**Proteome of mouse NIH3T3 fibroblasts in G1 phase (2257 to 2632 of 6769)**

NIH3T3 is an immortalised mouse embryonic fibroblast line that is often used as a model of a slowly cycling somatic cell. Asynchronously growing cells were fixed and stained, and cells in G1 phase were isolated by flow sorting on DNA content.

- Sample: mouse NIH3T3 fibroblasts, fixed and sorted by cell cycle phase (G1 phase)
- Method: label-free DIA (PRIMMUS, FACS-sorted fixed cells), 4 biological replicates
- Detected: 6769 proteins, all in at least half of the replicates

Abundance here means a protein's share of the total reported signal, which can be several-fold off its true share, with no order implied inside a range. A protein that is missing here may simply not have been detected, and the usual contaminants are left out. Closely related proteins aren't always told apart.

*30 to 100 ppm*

| gene name | accession | protein name |
| --- | --- | --- |
| Aak1 | Q3UHJ0 | AP2-associated protein kinase 1 |
| Acsf2 | Q8VCW8 | Medium-chain acyl-CoA ligase ACSF2, mitochondrial |
| Acsl4 | Q9QUJ7 | Long-chain-fatty-acid--CoA ligase 4 |
| Acsl5 | Q8JZR0 | Long-chain-fatty-acid--CoA ligase 5 |
| Actg2 | P63268 | Actin, gamma-enteric smooth muscle |
| Ada | P03958 | Adenosine deaminase |
| Add1 | Q9QYC0 | Alpha-adducin |
| Adgb | G3UZ78 | Androglobin |
| Aebp1 | Q640N1 | Adipocyte enhancer-binding protein 1 |
| Agps | Q8C0I1 | Alkyldihydroxyacetonephosphate synthase, peroxisomal |
| Ahctf1 | Q8CJF7 | Protein ELYS |
| Akt1 | P31750 | RAC-alpha serine/threonine-protein kinase |
| Alad | P10518 | Delta-aminolevulinic acid dehydratase |
| Aldh7a1 | Q9DBF1 | Alpha-aminoadipic semialdehyde dehydrogenase |
| Alg5 | Q9DB25 | Dolichyl-phosphate beta-glucosyltransferase |
| Amfr | Q9R049 | E3 ubiquitin-protein ligase AMFR |
| Anapc4 | Q91W96 | Anaphase-promoting complex subunit 4 |
| Anapc5 | Q8BTZ4 | Anaphase-promoting complex subunit 5 |
| Ap3m1 | Q9JKC8 | AP-3 complex subunit mu-1 |
| Ap3s1 | Q9DCR2 | AP-3 complex subunit sigma-1 |
| Apobec3 | Q99J72 | DNA dC->dU-editing enzyme APOBEC-3 |
| Arhgap18 | Q8K0Q5 | Rho GTPase-activating protein 18 |
| Armc1 | Q9D7A8 | Armadillo repeat-containing protein 1 |
| Ash2l | Q91X20 | Set1/Ash2 histone methyltransferase complex subunit ASH2 |
| Atad3a | Q925I1 | ATPase family AAA domain-containing protein 3A |
| Atg7 | Q9D906 | Ubiquitin-like modifier-activating enzyme ATG7 |
| Atl2 | Q6PA06 | Atlastin-2 |
| Atp6v0d1 | P51863 | V-type proton ATPase subunit d 1 |
| Atp6v1d | P57746 | V-type proton ATPase subunit D |
| Atxn2 | O70305 | Ataxin-2 |
| Baz2a | Q91YE5 | Bromodomain adjacent to zinc finger domain protein 2A |
| Bcar1 | Q61140 | Breast cancer anti-estrogen resistance protein 1 |
| Bcat2 | O35855 | Branched-chain-amino-acid aminotransferase, mitochondrial |
| Bcl7c | O08664 | B-cell CLL/lymphoma 7 protein family member C |
| Blmh | Q8R016 | Bleomycin hydrolase |
| Bmi1 | P25916 | Polycomb complex protein BMI-1 |
| Bpnt1 | Q9Z0S1 | 3'(2'),5'-bisphosphate nucleotidase 1 |
| Bpnt2 | Q80V26 | Golgi-resident adenosine 3',5'-bisphosphate 3'-phosphatase |
| Camkk1 | Q8VBY2 | Calcium/calmodulin-dependent protein kinase kinase 1 |
| Ccdc6 | D3YZP9 | Coiled-coil domain-containing protein 6 |
| Ccs | Q9WU84 | Copper chaperone for superoxide dismutase |
| Cd2ap | Q9JLQ0 | CD2-associated protein |
| Cd47 | Q61735 | Leukocyte surface antigen CD47 |
| Cdc123 | Q8CII2 | Translation initiation factor eIF2 assembly protein |
| Cdc26 | Q99JP4 | Anaphase-promoting complex subunit CDC26 |
| Cdc42bpb | Q7TT50 | Serine/threonine-protein kinase MRCK beta |
| Cdc42ep2 | Q8JZX9 | Cdc42 effector protein 2 |
| Cdc42ep4 | Q9JM96 | Cdc42 effector protein 4 |
| Cdc73 | Q8JZM7 | Parafibromin |
| Cebpz | P53569 | CCAAT/enhancer-binding protein zeta |
| Celf2 | Q9Z0H4 | CUGBP Elav-like family member 2 |
| Cep55 | Q8BT07 | Centrosomal protein of 55 kDa |
| Champ1 | Q8K327 | Chromosome alignment-maintaining phosphoprotein 1 |
| Chmp2a | Q9DB34 | Charged multivesicular body protein 2a |
| Cmtr1 | Q9DBC3 | Cap-specific mRNA (nucleoside-2'-O-)-methyltransferase 1 |
| Cnn1 | Q08091 | Calponin-1 |
| Coa7 | Q921H9 | Cytochrome c oxidase assembly factor 7 |
| Coasy | Q9DBL7 | Bifunctional coenzyme A synthase |
| Col2a1 | P28481 | Collagen alpha-1(II) chain |
| Commd10 | Q8JZY2 | COMM domain-containing protein 10 |
| Commd2 | Q8BXC6 | COMM domain-containing protein 2 |
| Copg2 | Q9QXK3 | Coatomer subunit gamma-2 |
| Cox7b | P56393 | Cytochrome c oxidase subunit 7B, mitochondrial |
| Cpsf1 | Q9EPU4 | Cleavage and polyadenylation specificity factor subunit 1 |
| Cpsf2 | O35218 | Cleavage and polyadenylation specificity factor subunit 2 |
| Cpsf3 | Q9QXK7 | Cleavage and polyadenylation specificity factor subunit 3 |
| Crnkl1 | P63154 | Crooked neck-like protein 1 |
| Csk | P41241 | Tyrosine-protein kinase CSK |
| Cspg4 | Q8VHY0 | Chondroitin sulfate proteoglycan 4 |
| Cstf2t | Q8C7E9 | Cleavage stimulation factor subunit 2 tau variant |
| Ctnnb1 | Q02248 | Catenin beta-1 |
| Ctsz | Q9WUU7 | Cathepsin Z |
| Cul2 | Q9D4H8 | Cullin-2 |
| Cul7 | Q8VE73 | Cullin-7 |
| Dbr1 | Q923B1 | Lariat debranching enzyme |
| Dcaf8 | Q8N7N5 | DDB1- and CUL4-associated factor 8 |
| Dda1 | Q9D9Z5 | DET1- and DDB1-associated protein 1 |
| Ddx10 | Q80Y44 | Probable ATP-dependent RNA helicase DDX10 |
| Ddx28 | Q9CWT6 | Probable ATP-dependent RNA helicase DDX28 |
| Dennd10 | Q9D8N2 | DENN domain-containing protein 10 |
| Dhx36 | Q8VHK9 | ATP-dependent DNA/RNA helicase DHX36 |
| Dimt1 | Q9D0D4 | Dimethyladenosine transferase |
| Dlgap5 | Q8K4R9 | Disks large-associated protein 5 |
| Dnajb4 | Q9D832 | DnaJ homolog subfamily B member 4 |
| Dpf2 | Q61103 | Zinc finger protein ubi-d4 |
| Dpp7 | Q9ET22 | Dipeptidyl peptidase 2 |
| Dvl2 | Q60838 | Segment polarity protein dishevelled homolog DVL-2 |
| Eif1ad | Q3THJ3 | Probable RNA-binding protein EIF1AD |
| Eif2b1 | Q99LC8 | Translation initiation factor eIF2B subunit alpha |
| Eif4a2 | P10630 | Eukaryotic initiation factor 4A-II |
| Emc2 | Q9CRD2 | ER membrane protein complex subunit 2 |
| Eml1 | Q05BC3 | Echinoderm microtubule-associated protein-like 1 |
| Epm2aip1 | Q8VEH5 | EPM2A-interacting protein 1 |
| Erap1 | Q9EQH2 | Endoplasmic reticulum aminopeptidase 1 |
| Erbin | Q80TH2 | Erbin |
| Erlec1 | Q8VEH8 | Endoplasmic reticulum lectin 1 |
| Esco2 | Q8CIB9 | N-acetyltransferase ESCO2 |
| Esf1 | Q3V1V3 | ESF1 homolog |
| Esyt1 | Q3U7R1 | Extended synaptotagmin-1 |
| Esyt2 | Q3TZZ7 | Extended synaptotagmin-2 |
| Etfdh | Q921G7 | Electron transfer flavoprotein-ubiquinone oxidoreductase, mitochondrial |
| Exosc5 | Q9CRA8 | Exosome complex component RRP46 |
| Fam136a | Q9CR98 | Protein FAM136A |
| Fam162a | Q9D6U8 | Protein FAM162A |
| Fam98a | Q3TJZ6 | Protein FAM98A |
| Fbxo28 | Q8BIG4 | F-box only protein 28 |
| Filip1l | Q6P6L0 | Filamin A-interacting protein 1-like |
| Fosl2 | P47930 | Fos-related antigen 2 |
| Frg1 | P97376 | Protein FRG1 |
| Ftl1 | P29391 | Ferritin light chain 1 |
| Gabpa | Q00422 | GA-binding protein alpha chain |
| Gak | Q99KY4 | Cyclin-G-associated kinase |
| Gapvd1 | Q6PAR5 | GTPase-activating protein and VPS9 domain-containing protein 1 |
| Gatad2a | Q8CHY6 | Transcriptional repressor p66 alpha |
| Gbf1 | Q6DFZ1 | Golgi-specific brefeldin A-resistance guanine nucleotide exchange factor 1 |
| Glmp | Q9JHJ3 | Glycosylated lysosomal membrane protein |
| Gnl2 | Q99LH1 | Nucleolar GTP-binding protein 2 |
| Golga3 | P55937 | Golgin subfamily A member 3 |
| Gsdmd | Q9D8T2 | Gasdermin-D |
| Gstm5 | P48774 | Glutathione S-transferase Mu 5 |
| Gtf3c5 | Q8R2T8 | General transcription factor 3C polypeptide 5 |
| Hbs1l | Q69ZS7 | HBS1-like protein |
| Hist2h2aa1 | Q6GSS7 | Histone H2A type 2-A |
| Hkdc1 | Q91W97 | Hexokinase HKDC1 |
| Hmox2 | O70252 | Heme oxygenase 2 |
| Hnrnpul1 | Q8VDM6 | Heterogeneous nuclear ribonucleoprotein U-like protein 1 |
| Htra2 | Q9JIY5 | Serine protease HTRA2, mitochondrial |
| Igf1r | Q60751 | Insulin-like growth factor 1 receptor |
| Iscu | Q9D7P6 | Iron-sulfur cluster assembly enzyme ISCU |
| Itga9 | B8JK39 | Integrin alpha-9 |
| Iws1 | Q8C1D8 | Protein IWS1 homolog |
| Jak1 | P52332 | Tyrosine-protein kinase JAK1 |
| Kat7 | Q5SVQ0 | Histone acetyltransferase KAT7 |
| Kdm1a | Q6ZQ88 | Lysine-specific histone demethylase 1A |
| Kif1b | Q60575 | Kinesin-like protein KIF1B |
| Kif2c | Q922S8 | Kinesin-like protein KIF2C |
| Klc1 | O88447 | Kinesin light chain 1 |
| Kpna6 | O35345 | Importin subunit alpha-7 |
| Lactb2 | Q99KR3 | Endoribonuclease LACTB2 |
| Lamtor1 | Q9CQ22 | Ragulator complex protein LAMTOR1 |
| Ldb1 | P70662 | LIM domain-binding protein 1 |
| Lmod1 | Q8BVA4 | Leiomodin-1 |
| Lsg1 | Q3UM18 | Large subunit GTPase 1 homolog |
| Lztfl1 | Q9JHQ5 | Leucine zipper transcription factor-like protein 1 |
| Magt1 | Q9CQY5 | Dolichyl-diphosphooligosaccharide--protein glycosyltransferase subunit MAGT1 |
| Mak16 | Q8BGS0 | Protein MAK16 homolog |
| Map2k4 | P47809 | Dual specificity mitogen-activated protein kinase kinase 4 |
| Map4k2 | Q61161 | Mitogen-activated protein kinase kinase kinase kinase 2 |
| Map6 | Q7TSJ2 | Microtubule-associated protein 6 |
| Me2 | Q99KE1 | NAD-dependent malic enzyme, mitochondrial |
| Med16 | Q6PGF3 | Mediator of RNA polymerase II transcription subunit 16 |
| Med25 | Q8VCB2 | Mediator of RNA polymerase II transcription subunit 25 |
| Mettl16 | Q9CQG2 | RNA N(6)-adenosine-methyltransferase METTL16 |
| Mettl2 | Q8BMK1 | tRNA N(3)-cytidine methyltransferase METTL2 |
| Mfap1a/Mfap1b | C0HKD8 | Microfibrillar-associated protein 1A |
| Mff | Q6PCP5 | Mitochondrial fission factor |
| Mfsd10 | Q9D2V8 | Major facilitator superfamily domain-containing protein 10 |
| Mgat2 | Q921V5 | Alpha-1,6-mannosyl-glycoprotein 2-beta-N-acetylglucosaminyltransferase |
| Mix23 | Q8R3Q6 | Protein MIX23 |
| Mon2 | Q80TL7 | Protein MON2 homolog |
| Mpdu1 | Q9R0Q9 | Mannose-P-dolichol utilization defect 1 protein |
| Mprip | P97434 | Myosin phosphatase Rho-interacting protein |
| Mrfap1 | Q9CQL7 | MORF4 family-associated protein 1 |
| Mrpl3 | Q99N95 | Large ribosomal subunit protein uL3m |
| Mrpl38 | Q8K2M0 | Large ribosomal subunit protein mL38 |
| Mrpl39 | Q9JKF7 | Large ribosomal subunit protein mL39 |
| Mrpl52 | Q9D0Y8 | Large ribosomal subunit protein mL52 |
| Mrpl55 | Q9CZ83 | Large ribosomal subunit protein mL55 |
| Mrpl58 | Q8R035 | Large ribosomal subunit protein mL62 |
| Mrps15 | Q9DC71 | Small ribosomal subunit protein uS15m |
| Mrps23 | Q8VE22 | Small ribosomal subunit protein mS23 |
| Mrps24 | Q9CQV5 | Small ribosomal subunit protein uS3m |
| Mrps30 | Q9D0G0 | Large ribosomal subunit protein mL65 |
| Mrtfa | Q8K4J6 | Myocardin-related transcription factor A |
| Mta1 | Q8K4B0 | Metastasis-associated protein MTA1 |
| Myo1b | P46735 | Unconventional myosin-Ib |
| Myo5a | Q99104 | Unconventional myosin-Va |
| Nacc1 | Q7TSZ8 | Nucleus accumbens-associated protein 1 |
| Ncaph | Q8C156 | Condensin complex subunit 2 |
| Nck1 | Q99M51 | SH2/SH3 adapter protein Nck1 |
| Ncoa5 | Q91W39 | Nuclear receptor coactivator 5 |
| Ndrg1 | Q62433 | Protein NDRG1 |
| Ndufaf2 | Q59J78 | NADH dehydrogenase [ubiquinone] 1 alpha subcomplex assembly factor 2 |
| Ndufc2 | Q9CQ54 | NADH dehydrogenase [ubiquinone] 1 subunit C2 |
| Ndufs2 | Q91WD5 | NADH dehydrogenase [ubiquinone] iron-sulfur protein 2, mitochondrial |
| Ndufs5 | Q99LY9 | NADH dehydrogenase [ubiquinone] iron-sulfur protein 5 |
| Nemf | Q8CCP0 | Ribosome quality control complex subunit NEMF |
| Nfkb2 | Q9WTK5 | Nuclear factor NF-kappa-B p100 subunit |
| Nhp2 | Q9CRB2 | H/ACA ribonucleoprotein complex subunit 2 |
| Nid1 | P10493 | Nidogen-1 |
| Nif3l1 | Q9EQ80 | NIF3-like protein 1 |
| Nip7 | Q9CXK8 | 60S ribosome subunit biogenesis protein NIP7 homolog |
| Nipsnap1 | O55125 | Protein NipSnap homolog 1 |
| Nipsnap2 | O55126 | Protein NipSnap homolog 2 |
| Nle1 | Q8VEJ4 | Notchless protein homolog 1 |
| Nmt2 | O70311 | Glycylpeptide N-tetradecanoyltransferase 2 |
| Noc2l | Q9WV70 | Nucleolar complex protein 2 homolog |
| Nol6 | Q8R5K4 | Nucleolar protein 6 |
| Nosip | Q9D6T0 | Nitric oxide synthase-interacting protein |
| Nrbp1 | Q99J45 | Nuclear receptor-binding protein |
| Nrm | Q8VC65 | Nurim |
| Ntmt1 | Q8R2U4 | N-terminal Xaa-Pro-Lys N-methyltransferase 1 |
| Nubp1 | Q9R060 | Cytosolic Fe-S cluster assembly factor NUBP1 |
| Nucb2 | P81117 | Nucleobindin-2 |
| Nup35 | Q8R4R6 | Nucleoporin NUP35 |
| Nup37 | Q9CWU9 | Nucleoporin Nup37 |
| Opa1 | P58281 | Dynamin-like GTPase OPA1, mitochondrial |
| Orc6 | Q9WUJ8 | Origin recognition complex subunit 6 |
| Osbpl3 | Q9DBS9 | Oxysterol-binding protein-related protein 3 |
| P4ha3 | Q6W3F0 | Prolyl 4-hydroxylase subunit alpha-3 |
| Paip1 | Q8VE62 | Polyadenylate-binding protein-interacting protein 1 |
| Pbrm1 | Q8BSQ9 | Protein polybromo-1 |
| Pcca | Q91ZA3 | Propionyl-CoA carboxylase alpha chain, mitochondrial |
| Pccb | Q99MN9 | Propionyl-CoA carboxylase beta chain, mitochondrial |
| Pcyox1 | Q9CQF9 | Prenylcysteine oxidase 1 |
| Pde12 | Q3TIU4 | 2',5'-phosphodiesterase 12 |
| Pde4dip | Q80YT7 | Myomegalin |
| Pdpk1 | Q9Z2A0 | 3-phosphoinositide-dependent protein kinase 1 |
| Pfn2 | Q9JJV2 | Profilin-2 |
| Pgrmc2 | Q80UU9 | Membrane-associated progesterone receptor component 2 |
| Phf23 | Q8BSN5 | PHD finger protein 23 |
| Pigk | Q9CXY9 | GPI-anchor transamidase |
| Pih1d1 | Q9CQJ2 | PIH1 domain-containing protein 1 |
| Pld3 | O35405 | 5'-3' exonuclease PLD3 |
| Plpp3 | Q99JY8 | Phospholipid phosphatase 3 |
| Plscr1 | Q9JJ00 | Phospholipid scramblase 1 |
| Pola1 | P33609 | DNA polymerase alpha catalytic subunit |
| Polr2g | P62488 | DNA-directed RNA polymerase II subunit RPB7 |
| Ppa2 | Q91VM9 | Inorganic pyrophosphatase 2, mitochondrial |
| Ppan | Q91YU8 | Suppressor of SWI4 1 homolog |
| Ppil3 | Q9D6L8 | Peptidyl-prolyl cis-trans isomerase-like 3 |
| Ppm1b | P36993 | Protein phosphatase 1B |
| Ppp1r8 | Q8R3G1 | Nuclear inhibitor of protein phosphatase 1 |
| Ppp2r5c | Q60996 | Serine/threonine-protein phosphatase 2A 56 kDa regulatory subunit gamma isoform |
| Ppp3cb | P48453 | Serine/threonine-protein phosphatase 2B catalytic subunit beta isoform |
| Ppp4r1 | Q8K2V1 | Serine/threonine-protein phosphatase 4 regulatory subunit 1 |
| Prkca | P20444 | Protein kinase C alpha type |
| Prmt3 | Q922H1 | Protein arginine N-methyltransferase 3 |
| Prp4k | Q61136 | Serine/threonine-protein kinase PRP4 homolog |
| Prpsap1 | Q9D0M1 | Phosphoribosyl pyrophosphate synthase-associated protein 1 |
| Prrc1 | Q3UPH1 | Protein PRRC1 |
| Psme3ip1 | Q91WE2 | PSME3-interacting protein |
| Ptgs2 | Q05769 | Prostaglandin G/H synthase 2 |
| Ptpn1 | P35821 | Tyrosine-protein phosphatase non-receptor type 1 |
| Ptpn12 | P35831 | Tyrosine-protein phosphatase non-receptor type 12 |
| Ptpn2 | Q06180 | Tyrosine-protein phosphatase non-receptor type 2 |
| Ptrh2 | Q8R2Y8 | Peptidyl-tRNA hydrolase 2, mitochondrial |
| Pxn | Q8VI36 | Paxillin |
| Q6PIU9 | Q6PIU9 | Uncharacterized protein FLJ45252 homolog |
| Qdpr | Q8BVI4 | Dihydropteridine reductase |
| Rab12 | P35283 | Ras-related protein Rab-12 |
| Rab22a | P35285 | Ras-related protein Rab-22A |
| Rab31 | Q921E2 | Ras-related protein Rab-31 |
| Rab3gap1 | Q80UJ7 | Rab3 GTPase-activating protein catalytic subunit |
| Rab4b | Q91ZR1 | Ras-related protein Rab-4B |
| Rab5b | P61021 | Ras-related protein Rab-5B |
| Rad23a | P54726 | UV excision repair protein RAD23 homolog A |
| Rad50 | P70388 | DNA repair protein RAD50 |
| Rangrf | Q9JIB0 | Ran guanine nucleotide release factor |
| Rbm15 | Q0VBL3 | RNA-binding protein 15 |
| Rbm26 | Q6NZN0 | RNA-binding protein 26 |
| Rbm28 | Q8CGC6 | RNA-binding protein 28 |
| Rbm5 | Q91YE7 | RNA-binding protein 5 |
| Rbpj | P31266 | Recombining binding protein suppressor of hairless |
| Rela | Q04207 | Transcription factor p65 |
| Rer1 | Q9CQU3 | Protein RER1 |
| Rfc1 | P35601 | Replication factor C subunit 1 |
| Ripk1 | Q60855 | Receptor-interacting serine/threonine-protein kinase 1 |
| Rnf20 | Q5DTM8 | E3 ubiquitin-protein ligase BRE1A |
| Rpap3 | Q9D706 | RNA polymerase II-associated protein 3 |
| Rpp30 | O88796 | Ribonuclease P protein subunit p30 |
| Rraga | Q80X95 | Ras-related GTP-binding protein A |
| Rragc | Q99K70 | Ras-related GTP-binding protein C |
| Rwdd4 | Q9CPR1 | RWD domain-containing protein 4 |
| Sbno1 | Q689Z5 | Protein strawberry notch homolog 1 |
| Scarb2 | O35114 | Lysosome membrane protein 2 |
| Sccpdh | Q8R127 | Saccharopine dehydrogenase-like oxidoreductase |
| Scfd1 | Q8BRF7 | Sec1 family domain-containing protein 1 |
| Sdf2l1 | Q9ESP1 | Stromal cell-derived factor 2-like protein 1 |
| Sdf4 | Q61112 | 45 kDa calcium-binding protein |
| Sdhaf4 | Q8BTE0 | Succinate dehydrogenase assembly factor 4, mitochondrial |
| Sec16a | E9QAT4 | Protein transport protein Sec16A |
| Sec62 | Q8BU14 | Translocation protein SEC62 |
| Serf2 | P84102 | Small EDRK-rich factor 2 |
| Sh3d19 | Q91X43 | SH3 domain-containing protein 19 |
| Sipa1l3 | G3X9J0 | Signal-induced proliferation-associated 1-like protein 3 |
| Skic3 | F8VPK0 | Superkiller complex protein 3 |
| Slc25a1 | Q8JZU2 | Tricarboxylate transport protein, mitochondrial |
| Slc38a10 | Q5I012 | Solute carrier family 38 member 10 |
| Slc38a4 | Q8R1S9 | Sodium-coupled neutral amino acid transporter 4 |
| Slc6a6 | O35316 | Sodium- and chloride-dependent taurine transporter |
| Slc7a1 | Q09143 | High affinity cationic amino acid transporter 1 |
| Slfn9 | B1ARD6 | Schlafen family member 9 |
| Smap1 | Q91VZ6 | Stromal membrane-associated protein 1 |
| Smarcb1 | Q9Z0H3 | SWI/SNF-related matrix-associated actin-dependent regulator of chromatin subfamily B member 1 |
| Sms | P97355 | Spermine synthase |
| Snx17 | Q8BVL3 | Sorting nexin-17 |
| Snx4 | Q91YJ2 | Sorting nexin-4 |
| Snx7 | Q9CY18 | Sorting nexin-7 |
| Spag9 | Q58A65 | C-Jun-amino-terminal kinase-interacting protein 4 |
| Specc1l | Q2KN98 | Cytospin-A |
| Srek1 | Q8BZX4 | Splicing regulatory glutamine/lysine-rich protein 1 |
| Stag2 | O35638 | Cohesin subunit SA-2 |
| Stam2 | O88811 | Signal transducing adapter molecule 2 |
| Stat6 | P52633 | Signal transducer and transcription activator 6 |
| Stau1 | Q9Z108 | Double-stranded RNA-binding protein Staufen homolog 1 |
| Stk3 | Q9JI10 | Serine/threonine-protein kinase 3 |
| Strn | O55106 | Striatin |
| Stx12 | Q9ER00 | Syntaxin-12 |
| Stx8 | O88983 | Syntaxin-8 |
| Supt6h | Q62383 | Transcription elongation factor SPT6 |
| Surf6 | P70279 | Surfeit locus protein 6 |
| Svil | Q8K4L3 | Supervillin |
| Taok3 | Q8BYC6 | Serine/threonine-protein kinase TAO3 |
| Tbc1d17 | Q8BYH7 | TBC1 domain family member 17 |
| Tbcc | Q8VCN9 | Tubulin-specific chaperone C |
| Tbl1xr1 | Q8BHJ5 | F-box-like/WD repeat-containing protein TBL1XR1 |
| Tcp11l2 | Q8K1H7 | T-complex protein 11-like protein 2 |
| Tex10 | Q3URQ0 | Testis-expressed protein 10 |
| Tgfb1i1 | Q62219 | Transforming growth factor beta-1-induced transcript 1 protein |
| Thumpd1 | Q99J36 | THUMP domain-containing protein 1 |
| Timm10 | P62073 | Mitochondrial import inner membrane translocase subunit Tim10 |
| Timm17b | Q9Z0V7 | Mitochondrial import inner membrane translocase subunit Tim17-B |
| Timm23 | Q9WTQ8 | Mitochondrial import inner membrane translocase subunit Tim23 |
| Timm9 | Q9WV98 | Mitochondrial import inner membrane translocase subunit Tim9 |
| Tiprl | Q8BH58 | TIP41-like protein |
| Tjap1 | Q9DCD5 | Tight junction-associated protein 1 |
| Tk1 | P04184 | Thymidine kinase, cytosolic |
| Tlk2 | O55047 | Serine/threonine-protein kinase tousled-like 2 |
| Tmed4 | Q8R1V4 | Transmembrane emp24 domain-containing protein 4 |
| Tmem214 | Q8BM55 | Transmembrane protein 214 |
| Tmx4 | Q8C0L0 | Thioredoxin-related transmembrane protein 4 |
| Tnpo3 | Q6P2B1 | Transportin-3 |
| Tns3 | Q5SSZ5 | Tensin-3 |
| Tomm34 | Q9CYG7 | Mitochondrial import receptor subunit TOM34 |
| Tradd | Q3U0V2 | Tumor necrosis factor receptor type 1-associated DEATH domain protein |
| Trim25 | Q61510 | E3 ubiquitin/ISG15 ligase TRIM25 |
| Trim47 | Q8C0E3 | E3 ubiquitin-protein ligase TRIM47 |
| Trip10 | Q8CJ53 | Cdc42-interacting protein 4 |
| Trip12 | G5E870 | E3 ubiquitin-protein ligase TRIP12 |
| Trir | Q9D735 | Telomerase RNA component interacting RNase |
| Trmt5 | Q9D0C4 | tRNA (guanine(37)-N(1))-methyltransferase |
| Tsc22d2 | E9Q7M2 | TSC22 domain family protein 2 |
| Tsc22d4 | Q9EQN3 | TSC22 domain family protein 4 |
| Tut7 | Q5BLK4 | Terminal uridylyltransferase 7 |
| Ube2g2 | P60605 | Ubiquitin-conjugating enzyme E2 G2 |
| Ube2j1 | Q9JJZ4 | Ubiquitin-conjugating enzyme E2 J1 |
| Ube4b | Q9ES00 | Ubiquitin conjugation factor E4 B |
| Uck2 | Q99PM9 | Uridine-cytidine kinase 2 |
| Uhrf1 | Q8VDF2 | E3 ubiquitin-protein ligase UHRF1 |
| Unc45a | Q99KD5 | Protein unc-45 homolog A |
| Urod | P70697 | Uroporphyrinogen decarboxylase |
| Utp15 | Q8C7V3 | U3 small nucleolar RNA-associated protein 15 homolog |
| Utp25 | Q8BTT6 | U3 small nucleolar RNA-associated protein 25 homolog |
| Vcpip1 | Q8CDG3 | Deubiquitinating protein VCPIP1 |
| Vma21 | Q78T54 | Vacuolar ATPase assembly integral membrane protein Vma21 |
| Wars2 | Q9CYK1 | Tryptophan--tRNA ligase, mitochondrial |
| Washc1 | Q8VDD8 | WASH complex subunit 1 |
| Wdr26 | Q8C6G8 | WD repeat-containing protein 26 |
| Wdr33 | Q8K4P0 | pre-mRNA 3' end processing protein WDR33 |
| Wdr74 | Q8VCG3 | WD repeat-containing protein 74 |
| Wdr77 | Q99J09 | Methylosome protein WDR77 |
| Wipf2 | Q6PEV3 | WAS/WASL-interacting protein family member 2 |
| Wiz | O88286 | Protein Wiz |
| Xpo4 | Q9ESJ0 | Exportin-4 |
| Xpo7 | Q9EPK7 | Exportin-7 |
| Xpot | Q9CRT8 | Exportin-T |
| Xrcc5 | P27641 | X-ray repair cross-complementing protein 5 |
| Yipf3 | Q3UDR8 | Protein YIPF3 |
| Ythdc1 | E9Q5K9 | YTH domain-containing protein 1 |
| Zc2hc1a | Q8BJH1 | Zinc finger C2HC domain-containing protein 1A |
| Zc3h11a | Q6NZF1 | Zinc finger CCCH domain-containing protein 11A |
| Zc3hav1 | Q3UPF5 | Zinc finger CCCH-type antiviral protein 1 |
| Zdbf2 | Q5SS00 | DBF4-type zinc finger-containing protein 2 homolog |
| Znf622 | Q91VY9 | Cytoplasmic 60S subunit biogenesis factor ZNF622 |
| Zpr1 | Q62384 | Zinc finger protein ZPR1 |